NUDT15 Nudix hydrolase 15, mitochondrial, Arabidopsis thaliana

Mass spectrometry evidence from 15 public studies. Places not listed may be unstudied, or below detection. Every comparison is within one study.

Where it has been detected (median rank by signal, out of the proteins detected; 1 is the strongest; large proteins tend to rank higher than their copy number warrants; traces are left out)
• shoot | #2000 of 6100 (2 studies, 1200 to 2900)
• root | #2300 of 7600 (3 studies, 1300 to 3300)
• leaf epidermis (Arabidopsis thaliana with Fusarium graminearum) | #2200 of 3600 (1 study)
• seedling | #2800 of 5800 (5 studies, 1800 to 3400)
• seed | #4400 of 7800 (1 study)
• whole plant | #4700 of 8500 (2 studies, 3900 to 5500)

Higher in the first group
• imbibed (48 h) vs after-ripened seeds, monosomal fraction, in seeds of Arabidopsis thaliana accession Cvi-0: 2.2-fold (n=3)
• 48 h white light vs 0 h (etiolated), in whole seedlings of Arabidopsis thaliana Col-0 grown 3 days in the dark: 14-fold (n=3)
• 72 h white light vs 0 h (etiolated), in whole seedlings of Arabidopsis thaliana Col-0 grown 3 days in the dark: 12-fold (n=3)
• 96 h white light vs 0 h (etiolated), in whole seedlings of Arabidopsis thaliana Col-0 grown 3 days in the dark: 21-fold (n=3)
• nitrogen starvation vs control with nitrogen, in atg5 knockout, in Arabidopsis thaliana plants: 1.7-fold (n=4)
• nitrogen starvation vs control with nitrogen, in atg7 knockout, in Arabidopsis thaliana plants: 1.9-fold (n=4)
• nitrogen starvation vs control with nitrogen, in atg8 nine-gene mutant, in Arabidopsis thaliana plants: 1.7-fold (n=4)

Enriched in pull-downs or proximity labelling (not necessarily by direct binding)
• BIN2-YFP-TurboID vs YFP-YFP-TurboID proximity labeling, in transgenic Arabidopsis thaliana seedlings expressing TurboID fusions, grown 16 days on 14N or 15N medium: 3.8-fold (n=2)